Sus scrofa FIP1-like 1 protein (FIP1L1)

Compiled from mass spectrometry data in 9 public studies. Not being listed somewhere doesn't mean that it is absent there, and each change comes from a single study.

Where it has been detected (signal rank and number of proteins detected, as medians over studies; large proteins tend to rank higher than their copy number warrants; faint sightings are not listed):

pancreatic ductal organoids | #1700 of 8300 (1 study)
IPEC-J2 cells | #1100 of 2000 (1 study)
pancreas | #2100 of 6500 (2 studies, 2100 to 2200)
IPEC-J2 cells (Sus scrofa with Salmonella enterica) | #1200 of 2100 (1 study)
peripheral blood mononuclear cells | #1400 of 2800 (1 study)
liver | #2300 of 5600 (1 study)
lung | #2800 of 6100 (1 study)
lung | #2500 of 4600 (1 study)
anterior pituitary cells | #3900 of 6400 (1 study)